# Rattus norvegicus Surf4 (Surfeit locus protein 1)

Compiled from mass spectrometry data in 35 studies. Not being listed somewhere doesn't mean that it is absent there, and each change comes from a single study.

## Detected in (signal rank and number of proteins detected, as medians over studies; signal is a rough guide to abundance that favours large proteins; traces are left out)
prostate  #200 of 3900 (1 study)
biotube graft  #220 of 1600 (1 study)
INS-1E cells  #580 of 10000 (1 study)
astrocytes  #460 of 2200 (2 studies, 430 to 490)
primary hepatocytes  #500 of 2200 (1 study)
cardiac fibroblasts  #580 of 2800 (1 study)
atrial cardiomyocytes  #810 of 4400 (1 study)
primitive heart tube  #1100 of 7100 (1 study)
C6 cells  #380 of 770 (1 study)
heart  #980 of 4400 (3 studies, 900 to 1400)
heart primordium  #1300 of 7200 (1 study)
PC12 cells  #930 of 3600 (1 study)
heart left ventricle  #970 of 3600 (2 studies, 720 to 1200)
cultured neuronal cells  #1300 of 6300 (1 study)
RCS cells  #1000 of 3400 (1 study)
liver  #1300 of 3500 (3 studies, 760 to 1300)
R28 cells  #1400 of 4200 (1 study)
Sertoli cells  #1500 of 4400 (1 study)
oligodendrocyte precursor cells  #1300 of 3400 (1 study)
cardiomyocytes  #1400 of 3500 (2 studies, 830 to 2000)
cardiomyocyte-neuron co-culture  #1300 of 2500 (1 study)
hippocampus  #2000 of 6000 (2 studies, 1700 to 2400)
spermatocytes  #2500 of 4300 (1 study)
neurointermediate lobe of pituitary  #3300 of 7400 (2 studies, 2900 to 3700)
kidney  #3000 of 5300 (2 studies, 1600 to 4500)
spermatids  #2800 of 4200 (1 study)
trigeminal ganglion  #3300 of 4800 (1 study)

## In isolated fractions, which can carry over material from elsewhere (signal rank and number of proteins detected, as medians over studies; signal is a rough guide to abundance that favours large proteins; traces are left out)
liver, microsomes  #200 of 5400 (1 study)
INS-1E cells, membranes  #300 of 9300 (1 study)
INS-1E cells, nucleus  #720 of 9300 (1 study)

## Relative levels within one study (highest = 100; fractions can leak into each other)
fractions of INS-1E cells: membranes 100, nucleus 61, whole 48, cytoplasm 2

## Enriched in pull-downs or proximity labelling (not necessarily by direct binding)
streptavidin pull-downs of pacSph-labelled sphingolipid-protein complexes from Sgpl1-knockout rat Ins1E cells; UV crosslinking vs no UV, after pacSph labelling: 3.8× (n=4, technical repeats)
RFP-Trap pull-downs from neonatal rat ventricular myocytes; PDE2A2-mCherry pull-down vs mCherry alone: quantified only in PDE2A2 bait (n=3)
RFP-Trap pull-downs from neonatal rat ventricular myocytes; PDE3A1-mCherry pull-down vs mCherry alone: quantified only in PDE3A1 bait (n=3)

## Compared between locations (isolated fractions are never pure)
Rattus norvegicus; cardiac fibroblasts vs cardiomyocytes: 1.5× higher (n=3)
Rattus norvegicus INS-1E cells; cytoplasm vs total lysate: 36× lower (n=3)
Rattus norvegicus INS-1E cells; membrane fraction vs total lysate: 1.7× higher (n=3)